== GRIP and coiled-coil domain-containing protein 2 (GCC2), Homo sapiens (entries 1 to 276 of 553) ==

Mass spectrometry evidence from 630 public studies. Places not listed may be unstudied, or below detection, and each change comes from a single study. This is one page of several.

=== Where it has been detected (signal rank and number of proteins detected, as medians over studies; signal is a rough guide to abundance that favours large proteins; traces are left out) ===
• THP-1 macrophages (Homo sapiens with Vaccinia virus) [no. 250 of 7200 (1 study)]
• mesangial cells [no. 330 of 6800 (1 study)]
• OCI-Ly1 cells [no. 370 of 7900 (1 study)]
• foreskin fibroblasts [no. 380 of 7200 (1 study)]
• embryoid bodies [no. 390 of 7200 (1 study)]
• RC-K8 cells [no. 420 of 7800 (1 study)]
• NCI-H929 cells [no. 440 of 8500 (1 study)]
• K029A cells [no. 390 of 6600 (1 study)]
• renal proximal tubular epithelial cells [no. 470 of 7500 (1 study)]
• HEK293 Flp-In cells [no. 510 of 8400 (1 study)]
• renal proximal tubular epithelial cells (Homo sapiens with BK polyomavirus) [no. 500 of 7500 (1 study)]
• JJN-3 cells [no. 550 of 8400 (1 study)]
• ARPE-19 cells [no. 580 of 8300 (1 study)]
• bone marrow mesenchymal stem cells [no. 480 of 5500 (2 studies, 88 to 880)]
• HFFF-TERT fibroblasts (Homo sapiens with Human betaherpesvirus 5) [no. 560 of 7000 (2 studies, 430 to 690)]
• MCF7 and T47D cells [no. 580 of 7400 (1 study)]
• soleus muscle [no. 510 of 5800 (1 study)]
• A-498 cells [no. 610 of 7400 (1 study)]
• LM2 cells [no. 630 of 7400 (1 study)]
• mammary xenograft tumor (Homo sapiens with Mus musculus) [no. 670 of 8100 (1 study)]
• kidney tubular epithelial cells [no. 770 of 9200 (1 study)]
• fibroblasts (Homo sapiens with Human betaherpesvirus 5) [no. 680 of 6900 (1 study)]
• mesenchymal stem cells [no. 690 of 6900 (2 studies, 130 to 1300)]
• fibroblasts (Homo sapiens with Murine respirovirus) [no. 720 of 7300 (1 study)]
• trophoblast stem cells [no. 570 of 4400 (1 study)]
• A549 cells (Homo sapiens with Simian adenovirus Y25 with Severe acute respiratory syndrome coronavirus 2) [no. 700 of 6400 (1 study)]
• fibroblasts [no. 750 of 7300 (3 studies, 720 to 4300)]
• HFFF2 cells [no. 750 of 6700 (1 study)]
• ABC-1 cells [no. 550 of 3300 (1 study)]
• 1BR3-hTERT cells [no. 820 of 7400 (1 study)]
• BT-20 cells [no. 890 of 8100 (1 study)]
• giant cell tumor of bone cells [no. 830 of 7000 (1 study)]
• HFFF2 cells (Homo sapiens with Human betaherpesvirus 5) [no. 820 of 6800 (1 study)]
• TIG-3 cells [no. 830 of 6700 (1 study)]
• osteoblasts [no. 920 of 7100 (1 study)]
• NALM-6 cells [no. 980 of 8100 (1 study)]
• urothelial cells [no. 960 of 7500 (1 study)]
• urothelial cells (Homo sapiens with BK polyomavirus) [no. 970 of 7500 (1 study)]
• naive pluripotent stem cells [no. 740 of 4300 (1 study)]
• synovial membrane [no. 950 of 7000 (1 study)]
• KBM-7 cells [no. 1000 of 7500 (1 study)]
• LS180 cells [no. 1200 of 11000 (1 study)]
• Flp-In 293 cells [no. 1100 of 7700 (1 study)]
• HFFF-TERT fibroblasts [no. 1000 of 6900 (2 studies, 760 to 1300)]
• HFFF-TERT fibroblasts (Homo sapiens with Vaccinia virus) [no. 1000 of 6900 (2 studies, 760 to 1300)]
• SK-MEL-28 cells [no. 1300 of 11000 (1 study)]
• MEL202 R625G-DEG cells [no. 1100 of 7900 (1 study)]
• testis [no. 1000 of 5700 (1 study)]
• cervical squamous cell carcinoma cells [no. 1100 of 6300 (1 study)]
• RERF-LC-KJ cells [no. 780 of 3300 (1 study)]
• cardiac organoids [no. 1100 of 6600 (1 study)]
• HCCLM3 cells [no. 1100 of 5800 (1 study)]
• SK-MEL-2 cells [no. 1100 of 6600 (1 study)]
• osteosarcoma cells [no. 1200 of 7100 (1 study)]
• MRC-5 cells [no. 1100 of 5900 (1 study)]
• A549-ACE2 cells (Homo sapiens with Severe acute respiratory syndrome coronavirus 2) [no. 1100 of 5700 (3 studies, 430 to 2000)]
• MRC-5 cells (Homo sapiens with Simian adenovirus Y25 with Severe acute respiratory syndrome coronavirus 2) [no. 1100 of 5900 (1 study)]
• A549-ACE2 cells [no. 1100 of 5700 (3 studies, 370 to 1900)]
• adipose-derived stem cells [no. 820 of 3100 (1 study)]
• NCI-H1568 cells [no. 1300 of 7200 (1 study)]
• retinal pigment epithelium [no. 1300 of 7100 (1 study)]
• LS1034 cells [no. 1400 of 7900 (1 study)]
• valve interstitial cells [no. 1300 of 7600 (1 study)]
• colon cancer cells [no. 1200 of 6100 (1 study)]
• Hep3B2.1-7 cells [no. 1300 of 6600 (1 study)]
• decidua [no. 690 of 1900 (1 study)]
• HFFF-TERT fibroblasts (Homo sapiens with human cytomegalovirus) [no. 1200 of 5800 (1 study)]
• KM12L4a cells [no. 1200 of 5600 (1 study)]
• hTERT RPE-1 cells [no. 1400 of 7100 (3 studies, 920 to 2600)]
• LNCaP AI cells [no. 1300 of 6700 (1 study)]
• AsPC-1 cells [no. 1300 of 6700 (1 study)]
• 293T cells (Homo sapiens with Severe acute respiratory syndrome coronavirus 2) [no. 1400 of 7600 (1 study)]
• TEX cells [no. 1400 of 6800 (1 study)]
• 293T cells [no. 1500 of 7600 (1 study)]
• iPSC-derived retinal pigment epithelium [no. 1500 of 7600 (1 study)]
• pancreatic cancer cell lines [no. 1000 of 3500 (1 study)]
• SNU-423 cells [no. 1400 of 6600 (1 study)]
• SU.86.86 cells [no. 1600 of 7900 (1 study)]
• skin fibroblasts [no. 1200 of 4700 (4 studies, 1100 to 2100)]
• rectal cancer [no. 1200 of 4000 (1 study)]
• THP-1 macrophages [no. 1300 of 4800 (3 studies, 190 to 2900)]
• WM239A cells [no. 1600 of 7200 (1 study)]
• HPAC cells [no. 1400 of 6100 (1 study)]
• 1321N1 cells [no. 1900 of 11000 (1 study)]
• LPS141 cells [no. 1500 of 6600 (1 study)]
• SW1990 cells [no. 1600 of 7000 (1 study)]
• colorectal tumor [no. 1700 of 8000 (2 studies, 980 to 2500)]
• BeWo b30 cells [no. 1200 of 4000 (1 study)]
• SNU-C5 cells (Homo sapiens with Escherichia coli) [no. 1900 of 9100 (1 study)]
• Huh7 cells (Homo sapiens with MERS coronavirus) [no. 1600 of 6900 (1 study)]
• SNU-C5 cells [no. 1800 of 8000 (1 study)]
• T24 cells [no. 1500 of 5700 (3 studies, 1200 to 4300)]
• choroid plexus organoids [no. 1600 of 6300 (1 study)]
• pleura [no. 1500 of 5500 (1 study)]
• fibroblasts (Homo sapiens with human cytomegalovirus) [no. 1700 of 6600 (1 study)]
• pancreatic tumor epithelium [no. 1200 of 3200 (1 study)]
• tumor [no. 1700 of 6200 (1 study)]
• bone marrow mesenchymal stromal cells [no. 1500 of 4800 (2 studies, 790 to 2100)]
• MCF-7 cells [no. 1600 of 5900 (19 studies, middle half 1400 to 2800)]
• luminal progenitor cells [no. 1600 of 5800 (1 study)]
• cancer cell lines [no. 1800 of 6900 (2 studies, 1000 to 2600)]
• Huh7 cells (Homo sapiens with Severe acute respiratory syndrome coronavirus 2) [no. 1700 of 5900 (2 studies, 1400 to 2000)]
• prostate [no. 1300 of 3800 (2 studies, 450 to 2200)]
• KYSE-270 cells [no. 2000 of 8300 (1 study)]
• iPSC-derived neural cells [no. 2000 of 8300 (1 study)]
• granulosa cells [no. 1600 of 5200 (2 studies, 1500 to 1600)]
• A549-hACE2 cells (Homo sapiens with Severe acute respiratory syndrome coronavirus 2) [no. 1800 of 6700 (1 study)]
• Hs 578T cells [no. 1700 of 5600 (2 studies, 920 to 2400)]
• A549-hACE2 cells [no. 1800 of 6700 (1 study)]
• HMC3 cells [no. 2000 of 8100 (2 studies, 1600 to 2400)]
• BJ fibroblasts [no. 1100 of 2500 (1 study)]
• HAP1 cells [no. 1900 of 7100 (9 studies, middle half 1300 to 4400)]
• embryonic stem cells [no. 1900 of 7200 (5 studies, 610 to 4800)]
• neuroepithelial stem cells [no. 1300 of 3200 (1 study)]
• prefrontal cortex [no. 2100 of 8500 (1 study)]
• bone marrow mesenchymal progenitor cells [no. 1400 of 3500 (1 study)]
• bone marrow plasma cells [no. 1600 of 4900 (2 studies, 940 to 2400)]
• HT-1080 cells [no. 2200 of 8500 (2 studies, 1900 to 2500)]
• KCNR cells [no. 2200 of 8700 (1 study)]
• iPSC-derived astrocytes (Homo sapiens with JC polyomavirus) [no. 2100 of 7600 (1 study)]
• gastric cancer cell lines [no. 2100 of 7500 (1 study)]
• ovarian clear cell carcinoma cells [no. 1900 of 6100 (1 study)]
• pericytes (Homo sapiens with Severe acute respiratory syndrome coronavirus 2) [no. 2000 of 6500 (1 study)]
• chorionic villi [no. 950 of 1500 (1 study)]
• hepatocyte-like cells [no. 1400 of 3300 (1 study)]
• TT cells [no. 2200 of 8100 (1 study)]
• A549-ACE2 cells (Homo sapiens with Severe acute respiratory syndrome-related coronavirus) [no. 1900 of 5700 (1 study)]
• pericytes (Homo sapiens with Human immunodeficiency virus 1 with Severe acute respiratory syndrome coronavirus 2) [no. 2000 of 6500 (1 study)]
• iPSC-derived microglia [no. 2000 of 6500 (1 study)]
• pancreatic tumor [no. 2300 of 8200 (2 studies, 1800 to 2800)]
• hepatic progenitor cells [no. 1500 of 3400 (1 study)]
• T-ALL cells [no. 2200 of 7500 (1 study)]
• MD55A3 cells [no. 2200 of 7700 (1 study)]
• UPMD2 cells [no. 1400 of 3200 (1 study)]
• colon goblet cells [no. 2100 of 6800 (1 study)]
• colorectal cancer organoids [no. 2000 of 6300 (2 studies, 720 to 3400)]
• MAST109 cells [no. 2400 of 8700 (1 study)]
• LNCaP cells [no. 2000 of 6000 (7 studies, 1000 to 3700)]
• MDA-MB-231 cells [no. 2000 of 5900 (17 studies, middle half 1300 to 3000)]
• OVCAR-8 cells [no. 2100 of 6300 (2 studies, 580 to 3600)]
• Expi293F cells [no. 1500 of 3400 (1 study)]
• COR-L24 cells [no. 2400 of 8500 (1 study)]
• T47D cells [no. 2000 of 5600 (3 studies, 1600 to 3100)]
• Merkel cell carcinoma xenograft tumor (Homo sapiens with Mus musculus) [no. 2700 of 11000 (1 study)]
• intestinal epithelial cell monolayers [no. 2000 of 5500 (1 study)]
• cholangiocytes [no. 2300 of 7500 (1 study)]
• Caco-2 cells [no. 2100 of 6000 (4 studies, 1400 to 2800)]
• pericytes [no. 2200 of 6500 (1 study)]
• Mast97 cells [no. 2500 of 8700 (1 study)]
• 22Rv1 cells [no. 2200 of 6700 (3 studies, 2200 to 3200)]
• lentoid bodies [no. 2500 of 8700 (1 study)]
• prostate tumor orthograft (Homo sapiens with Mus musculus) [no. 1500 of 3000 (1 study)]
• midbrain organoids [no. 2200 of 6300 (1 study)]
• nasal mucosa [no. 1700 of 4000 (1 study)]
• Panc 10.05 cells [no. 2000 of 5500 (1 study)]
• Huh7 cells (Homo sapiens with SARS coronavirus) [no. 2200 of 6500 (1 study)]
• HepG2 cells [no. 2200 of 6700 (17 studies, middle half 2000 to 3900)]
• Calu-3 cells (Homo sapiens with Severe acute respiratory syndrome coronavirus 2) [no. 2400 of 7400 (3 studies, 1000 to 3800)]
• Caco-2 cells (Homo sapiens with Severe acute respiratory syndrome coronavirus 2) [no. 2000 of 5200 (3 studies, 850 to 2200)]
• metastatic pancreatic ductal adenocarcinoma tumor [no. 2300 of 7000 (1 study)]
• low-grade serous ovarian cancer cells [no. 1600 of 3400 (1 study)]
• cerebral organoids [no. 2100 of 5700 (6 studies, 100 to 4700)]
• Ewing sarcoma cells [no. 2400 of 7300 (1 study)]
• A549 cells (Homo sapiens with Severe acute respiratory syndrome coronavirus 2) [no. 2100 of 6000 (2 studies, 1700 to 2600)]
• BJ-5ta cells [no. 2200 of 6400 (1 study)]
• HLE-B3 cells [no. 1900 of 4600 (1 study)]
• U2OS cells [no. 2300 of 6700 (12 studies, middle half 1300 to 2800)]
• blood platelets [no. 1800 of 4100 (1 study)]
• D283 Med cells [no. 2800 of 9600 (1 study)]
• AC16 cells (Homo sapiens with Severe acute respiratory syndrome coronavirus 2) [no. 1900 of 4400 (1 study)]
• articular chondrocytes [no. 2400 of 7200 (1 study)]
• PC-3 cells [no. 2500 of 7500 (5 studies, 2100 to 4200)]
• T-REx-293 cells [no. 2700 of 8900 (1 study)]
• 451Lu cells [no. 1800 of 4000 (1 study)]
• VCaP cells [no. 2300 of 6300 (2 studies, 1400 to 3200)]
• head and neck squamous cell carcinoma tumor [no. 2800 of 9200 (1 study)]
• colon mucosa [no. 2000 of 4600 (2 studies, 1900 to 2000)]
• pancreatic islets [no. 1900 of 4100 (2 studies, 1300 to 2500)]
• MDA-MB-231-LM2 cells [no. 2200 of 5600 (1 study)]
• colon organoids [no. 2200 of 5400 (2 studies, 1200 to 3100)]
• MIA PaCa-2 cells [no. 2400 of 6800 (5 studies, 1400 to 5900)]
• K562 cells [no. 2400 of 6500 (18 studies, middle half 1400 to 3500)]
• C3A cells [no. 1800 of 3400 (1 study)]
• colon [no. 2000 of 4600 (4 studies, 1200 to 4200)]
• intestinal organoid monolayers (Homo sapiens with microbial community) [no. 2400 of 6300 (1 study)]
• podocytes [no. 1600 of 2900 (1 study)]
• A549 cells (Homo sapiens with Influenza A virus) [no. 2500 of 7100 (4 studies, 450 to 3500)]
• kidney cortex [no. 2400 of 6200 (1 study)]
• HUVEC-CS cells [no. 2400 of 5900 (1 study)]
• CD34+ hematopoietic stem/progenitor cells [no. 2600 of 7000 (1 study)]
• naive T cells [no. 2300 of 5400 (1 study)]
• BT-549 cells [no. 2600 of 7000 (3 studies, 1900 to 3600)]
• SH-SY5Y cells [no. 2900 of 8400 (9 studies, middle half 2000 to 3700)]
• differentiated neurons [no. 1800 of 3200 (1 study)]
• prostate cancer organoids [no. 2600 of 7100 (1 study)]
• coronary artery smooth muscle cells [no. 1900 of 3800 (1 study)]
• GAMG cells [no. 2600 of 7000 (2 studies, 2300 to 2900)]
• cultured cancer cells [no. 2900 of 8300 (1 study)]
• SUM159PT cells [no. 2500 of 6400 (3 studies, 1100 to 3300)]
• astrocytes (Homo sapiens with Human immunodeficiency virus 1 with Severe acute respiratory syndrome coronavirus 2) [no. 2400 of 5600 (1 study)]
• cultured breast cell line [no. 2700 of 6900 (1 study)]
• astrocytes (Homo sapiens with Severe acute respiratory syndrome coronavirus 2) [no. 2400 of 5600 (1 study)]
• SK-BR-3 cells [no. 2400 of 5700 (2 studies, 1300 to 3500)]
• SKOV3-IP1 cells [no. 2500 of 6300 (1 study)]
• low-density neutrophils [no. 1800 of 3200 (1 study)]
• enteroids [no. 2600 of 6300 (1 study)]
• Huh1 cells [no. 2500 of 5900 (2 studies, 780 to 4200)]
• H460 cells [no. 2600 of 6500 (1 study)]
• coronary artery endothelial cells [no. 2200 of 4800 (2 studies, 1300 to 3200)]
• peripheral blood mononuclear cells [no. 2500 of 6100 (4 studies, 1800 to 4100)]
• HEK293T cells [no. 2500 of 5800 (29 studies, middle half 1600 to 3300)]
• heart left ventricle [no. 2400 of 5300 (2 studies, 1300 to 3500)]
• stem cell-derived cerebral organoids [no. 2500 of 5600 (1 study)]
• astrocytes [no. 2500 of 5600 (1 study)]
• LM3 cells [no. 2400 of 5300 (1 study)]
• transplanted colon organoids [no. 2300 of 4700 (1 study)]
• myoblasts [no. 1900 of 3400 (1 study)]
• platelets [no. 1800 of 3100 (1 study)]
• MOLT-4 cells [no. 2500 of 5600 (2 studies, 2200 to 2800)]
• synovial fibroblasts [no. 2600 of 6000 (1 study)]
• HL-60 cells [no. 2500 of 5600 (2 studies, 2400 to 2500)]
• iPSC-derived neuronal cells [no. 2900 of 7600 (1 study)]
• A549 cells (Homo sapiens with Human adenovirus C serotype 5) [no. 2500 of 5600 (1 study)]
• neutrophils [no. 2000 of 3800 (2 studies, 670 to 3400)]
• myoblasts (Homo sapiens with Zika virus) [no. 1900 of 3300 (1 study)]
• Jurkat cells [no. 2900 of 7500 (9 studies, middle half 2400 to 4500)]
• A549 cells [no. 2800 of 6700 (20 studies, middle half 1400 to 3900)]
• HPAF-II cells [no. 2400 of 4900 (1 study)]
• Ishikawa cells [no. 2800 of 6800 (1 study)]
• DLD-1 cells [no. 2300 of 4600 (7 studies, 840 to 3300)]
• SK-OV-3 cells [no. 2100 of 3900 (1 study)]
• Calu-3 cells [no. 2900 of 7400 (2 studies, 2100 to 3700)]
• RKO cells [no. 2900 of 7000 (5 studies, 440 to 3600)]
• SW480 and SW620 cells [no. 2100 of 3700 (1 study)]
• dermal microvascular endothelial cells [no. 2800 of 6700 (2 studies, 1200 to 4400)]
• Huh7 cells [no. 3000 of 7500 (8 studies, middle half 1500 to 3700)]
• BT-474 cells [no. 2600 of 5800 (4 studies, 1000 to 5000)]
• HCT116 cells [no. 2800 of 6700 (14 studies, middle half 1700 to 4000)]
• macrophages [no. 2200 of 3900 (1 study)]
• blood neutrophils [no. 2500 of 5000 (1 study)]
• HEK293 cells [no. 2900 of 7100 (30 studies, middle half 2000 to 3600)]
• hCMEC/D3 cells [no. 2600 of 5500 (2 studies, 1500 to 3600)]
• iPSC-derived myoblasts [no. 2600 of 5700 (1 study)]
• pancreatic cancer cells [no. 2800 of 6300 (3 studies, 580 to 3700)]
• placenta barrier model [no. 2900 of 7000 (1 study)]
• KMS-34 cells [no. 2400 of 4700 (1 study)]
• vertebra bone marrow [no. 2600 of 5400 (1 study)]
• RPE1 cells [no. 2300 of 4200 (2 studies, 1800 to 2800)]
• HFF-1 cells (Homo sapiens with Human betaherpesvirus 5) [no. 2500 of 5100 (1 study)]
• Flp-In T-REx 293 cells [no. 3200 of 8300 (1 study)]
• EBC-1 cells [no. 2500 of 5000 (2 studies, 880 to 4100)]
• KM12 cells [no. 2600 of 5500 (2 studies, 1900 to 3400)]
• induced hepatocytes [no. 2800 of 5900 (1 study)]
• liver spheroids [no. 2800 of 5900 (1 study)]
• bone marrow stromal stem cells [no. 2200 of 3700 (1 study)]
• glioblastoma cells [no. 3400 of 8700 (2 studies, 1900 to 4900)]
• lymphoma cell lines [no. 3500 of 9100 (1 study)]
• Ewing sarcoma xenograft tumors (Homo sapiens with Mus musculus) [no. 2700 of 5600 (1 study)]
• liver sinusoidal endothelial cells [no. 3000 of 6800 (1 study)]
• Ramos cells [no. 3000 of 6600 (3 studies, 2200 to 3300)]
• lung [no. 3400 of 8800 (3 studies, 2800 to 4300)]
• MM.1S cells [no. 2800 of 5900 (7 studies, 420 to 3900)]
• iPSC-derived astrocytes [no. 3000 of 6800 (4 studies, 2400 to 3700)]
• A375 cells [no. 3000 of 6500 (8 studies, middle half 2000 to 4300)]
• cancer-associated fibroblasts [no. 3000 of 6700 (2 studies, 1400 to 4700)]
• MDA-MB-468 cells [no. 3100 of 6700 (3 studies, 1700 to 3100)]
• pancreatic neuroendocrine neoplasm [no. 3100 of 7000 (1 study)]
• HT-29 cells [no. 3400 of 8300 (4 studies, 120 to 4000)]
• memory T cells [no. 2800 of 5500 (1 study)]
• dermal fibroblasts [no. 2900 of 5800 (6 studies, 860 to 4000)]
• HK-2 cells (Homo sapiens with Severe acute respiratory syndrome coronavirus 2) [no. 2500 of 4300 (1 study)]
• induced pluripotent stem cells [no. 3300 of 7800 (13 studies, middle half 2600 to 4200)]
• proximal tubular epithelial cells [no. 3000 of 6400 (1 study)]
• HepAD38 cells [no. 2500 of 4400 (1 study)]
• AMO-1 cells [no. 2700 of 5300 (1 study)]
• pelvis bone marrow [no. 2800 of 5500 (1 study)]